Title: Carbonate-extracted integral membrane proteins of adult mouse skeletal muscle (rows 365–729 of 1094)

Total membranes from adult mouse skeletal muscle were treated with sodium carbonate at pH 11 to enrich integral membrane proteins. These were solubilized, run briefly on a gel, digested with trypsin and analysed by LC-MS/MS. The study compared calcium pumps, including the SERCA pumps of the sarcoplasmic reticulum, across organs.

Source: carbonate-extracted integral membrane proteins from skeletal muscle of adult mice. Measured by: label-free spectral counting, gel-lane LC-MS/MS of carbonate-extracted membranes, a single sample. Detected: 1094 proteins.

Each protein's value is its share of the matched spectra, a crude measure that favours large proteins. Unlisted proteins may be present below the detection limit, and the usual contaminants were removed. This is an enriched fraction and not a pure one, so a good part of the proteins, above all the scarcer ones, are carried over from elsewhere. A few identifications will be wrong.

Rank	Gene name	Abundance (%)
365	Ddost	0.058
366	Dbt	0.058
367	Tnnt3	0.058
368	Hsp90b1	0.058
369	Tkt	0.058
370	Prdx3	0.058
371	Etfb	0.058
372	Slc44a2	0.058
373	Ak1	0.058
374	Ctsd	0.058
375	Mfn1	0.058
376	Epb41	0.058
377	Mgst1	0.058
378	Sun2	0.058
379	Apoo	0.058
380	Mtnd1	0.058
381	Gpc1	0.054
382	Gpd1	0.054
383	Myorg	0.054
384	Gna11	0.054
385	Slc16a3	0.054
386	C3	0.054
387	Flot2	0.054
388	Serpinh1	0.054
389	Stoml2	0.054
390	Ociad2	0.054
391	Cobl	0.054
392	Rab12	0.054
393	Aldh4a1	0.054
394	Abcd2	0.054
395	Fam162a	0.054
396	Rab18	0.054
397	Dpp4	0.054
398	Rab11b	0.054
399	Cav1	0.054
400	Eno1	0.054
401	Abhd12	0.054
402	Srprb	0.054
403	Fech	0.054
404	Rps9	0.05
405	Timm50	0.05
406	Sgcd	0.05
407	Col6a6	0.05
408	Serpina3k	0.05
409	Arl6ip5	0.05
410	Sgca	0.05
411	Ndufa2	0.05
412	Gpx4	0.05
413	Suox	0.05
414	Scarb2	0.05
415	L2hgdh	0.05
416	Myh7	0.05
417	Me3	0.05
418	Tapt1	0.05
419	Mdh1	0.05
420	Atp5me	0.05
421	Kcnj11	0.05
422	Echs1	0.05
423	Vat1	0.05
424	Slc16a1	0.05
425	Vcl	0.05
426	Slc25a10	0.05
427	Lmnb1	0.05
428	Clptm1	0.05
429	Fmo1	0.05
430	Prxl2a	0.05
431	Itga7	0.05
432	Flna	0.05
433	Stt3a	0.05
434	Rap1b	0.05
435	Lman1	0.05
436	Scn4a	0.046
437	Rdx	0.046
438	Lnpk	0.046
439	Tmpo	0.046
440	Pcca	0.046
441	Col1a2	0.046
442	Fis1	0.046
443	Cyp2e1	0.046
444	Ndufab1	0.046
445	Vwa8	0.046
446	Ywhaz	0.046
447	Aqp1	0.046
448	Ociad1	0.046
449	Mtx1	0.046
450	Lactb	0.046
451	Mff	0.046
452	Nceh1	0.046
453	Dhodh	0.046
454	Cryab	0.046
455	Bcs1l	0.046
456	Scd1	0.046
457	Camk2d	0.046
458	Cd9	0.046
459	Micos13	0.046
460	Preb	0.046
461	Hspa12b	0.046
462	Prdx1	0.046
463	Hmox2	0.046
464	Ndufa11	0.046
465	Apoa1	0.046
466	Slc25a42	0.046
467	H3-3a	0.041
468	Erlin2	0.041
469	Tmed10	0.041
470	Hsd17b12	0.041
471	Arl8b	0.041
472	Rpl13	0.041
473	Tln1	0.041
474	Epb41l3	0.041
475	Ncln	0.041
476	Perm1	0.041
477	Sgcg	0.041
478	Slc41a3	0.041
479	Tmx3	0.041
480	Actn1	0.041
481	Cma1	0.041
482	Rala	0.041
483	Decr1	0.041
484	Tmem38b	0.041
485	Rps4x	0.041
486	Myot	0.041
487	Steap4	0.041
488	Sod2	0.041
489	Trap1	0.041
490	Pdk2	0.041
491	Tmed4	0.041
492	Rac1	0.041
493	Sdhc	0.041
494	Naca	0.041
495	Pdlim5	0.041
496	Serpinb6	0.041
497	Eci1	0.041
498	Rps18	0.041
499	Synm	0.041
500	Atp2b2	0.041
501	Dnajb12	0.041
502	Tgfbi	0.041
503	Enpep	0.041
504	Rpl28	0.041
505	Rdh14	0.037
506	Rab35	0.037
507	Acly	0.037
508	Mcpt4	0.037
509	Cyb5a	0.037
510	Rhot1	0.037
511	Aldh3a2	0.037
512	Sfxn1	0.037
513	Nme2	0.037
514	Tomm40	0.037
515	Hacd1	0.037
516	H2ax	0.037
517	Cyb5b	0.037
518	Rps13	0.037
519	Mcu	0.037
520	Glg1	0.037
521	Cyp27a1	0.037
522	Sdr39u1	0.037
523	Abcd3	0.037
524	Atp5mk	0.037
525	Art1	0.037
526	junctin	0.037
527	Rpl4	0.037
528	Tmed2	0.037
529	Lman2	0.037
530	Pdpr	0.037
531	Tmem65	0.037
532	Ywhag	0.037
533	Abca9	0.037
534	Lamtor1	0.037
535	Ndufa3	0.037
536	Sgcb	0.037
537	Surf4	0.037
538	Dhrs7b	0.037
539	Gpam	0.037
540	Oat	0.037
541	Odr4	0.037
542	Cox6a2	0.037
543	Irgm1	0.037
544	Sfxn3	0.037
545	Mccc1	0.037
546	Spcs2	0.037
547	Atp2a3	0.033
548	Rpl7a	0.033
549	Ermp1	0.033
550	Mfn2	0.033
551	Rras	0.033
552	Atp6v0a1	0.033
553	Stom	0.033
554	Mospd1	0.033
555	Tmed9	0.033
556	Gatd3	0.033
557	Abcc1	0.033
558	C2cd2	0.033
559	Vldlr	0.033
560	Emc2	0.033
561	mt-Nd2	0.033
562	Creld1	0.033
563	Cp	0.033
564	Rab5c	0.033
565	Hbb-b2	0.033
566	Cavin4	0.033
567	Cavin2	0.033
568	Nptn	0.033
569	Acadsb	0.033
570	Atl3	0.033
571	Pccb	0.033
572	Ckap4	0.033
573	Cdc42	0.033
574	Myl3	0.033
575	Mtdh	0.033
576	Prkacb	0.033
577	Comtd1	0.033
578	H2-D1	0.033
579	Pdp1	0.033
580	Akr1b1	0.033
581	Abca8b	0.033
582	Klhl41	0.033
583	Synj2bp	0.033
584	Mgl2	0.033
585	Adck1	0.033
586	Banf1	0.033
587	Tmed1	0.033
588	Hrc	0.033
589	Slc2a4	0.033
590	Ehd4	0.033
591	Cox7a1	0.033
592	Apoa4	0.033
593	Gstm1	0.033
594	Abcb10	0.029
595	Dpt	0.029
596	Map4	0.029
597	Sec61a1	0.029
598	Vamp3	0.029
599	Atp1b3	0.029
600	Atp5f1d	0.029
601	Ano6	0.029
602	Ahnak2	0.029
603	Atp6v1a	0.029
604	Cadm3	0.029
605	Phkb	0.029
606	Sgpl1	0.029
607	Nt5dc3	0.029
608	Iars2	0.029
609	Ndrg2	0.029
610	Atp2b4	0.029
611	Dnaja3	0.029
612	Prdx5	0.029
613	Emd	0.029
614	Uqcrh	0.029
615	Itga6	0.029
616	Stx4	0.029
617	Gnb1	0.029
618	Mia2	0.029
619	Itgb2	0.029
620	Gpaa1	0.029
621	Ech1	0.029
622	Them6	0.029
623	Lrrc59	0.029
624	Pigs	0.029
625	Rab21	0.029
626	Pnpla7	0.029
627	Tnnc2	0.029
628	Cox20	0.029
629	Prph	0.029
630	Ndufb3	0.029
631	Mvp	0.029
632	Gsn	0.029
633	Rpl3	0.029
634	Dhrs7	0.029
635	Ndufv3	0.029
636	H2-K1	0.029
637	Tmem126a	0.029
638	Atp6v0d1	0.029
639	Entpd1	0.029
640	Macroh2a1	0.029
641	Atp1a3	0.029
642	Rpl3l	0.029
643	Lamp1	0.029
644	Tmx2	0.029
645	Rpl8	0.029
646	Eef1g	0.029
647	Sdhd	0.029
648	Atp5mj	0.029
649	Rab5b	0.029
650	Plp1	0.025
651	Nid2	0.025
652	Anxa5	0.025
653	Cisd3	0.025
654	Sbk2	0.025
655	Asph	0.025
656	Lemd2	0.025
657	Rps3	0.025
658	Hist2h2aa1	0.025
659	Hibch	0.025
660	Casq2	0.025
661	Nucb1	0.025
662	Bpnt2	0.025
663	Fn1	0.025
664	Tspan8	0.025
665	Fth1	0.025
666	Rab5a	0.025
667	Timm44	0.025
668	Slc25a51	0.025
669	Hsd11b1	0.025
670	Fam210a	0.025
671	Tspo	0.025
672	Bgn	0.025
673	Gna13	0.025
674	Tpm2	0.025
675	Mme	0.025
676	Acads	0.025
677	Rpl6	0.025
678	Agpat2	0.025
679	Park7	0.025
680	Bdh1	0.025
681	Sec11a	0.025
682	Sec61a2	0.025
683	Tmt1a	0.025
684	Reep5	0.025
685	Cox7c	0.025
686	Tm9sf2	0.025
687	Eepd1	0.025
688	Rps2	0.025
689	Rps16	0.025
690	Chp1	0.025
691	Alpl	0.025
692	Mfge8	0.025
693	Naalad2	0.025
694	Cdipt	0.025
695	Derl1	0.025
696	Spg7	0.025
697	Rps8	0.025
698	Hras	0.025
699	Rtn3	0.025
700	Ptrh2	0.025
701	Slc25a24	0.025
702	Lmnb2	0.025
703	Mia3	0.025
704	Lamp2	0.025
705	Gnaq	0.025
706	Cd38	0.025
707	Tmed7	0.025
708	Tmem109	0.025
709	Hsd17b10	0.025
710	Ergic1	0.025
711	Nsdhl	0.025
712	Sypl1	0.025
713	F13a1	0.025
714	Emc3	0.025
715	Mrpl12	0.025
716	Ecsit	0.025
717	Lmf2	0.025
718	Pigt	0.025
719	Slc25a22	0.025
720	Adpgk	0.025
721	Tln2	0.025
722	Slc30a9	0.025
723	Suclg2	0.025
724	Abcg2	0.025
725	Tm9sf3	0.025
726	Col15a1	0.025
727	Bnip3	0.025
728	Cd47	0.025
729	Itga1	0.025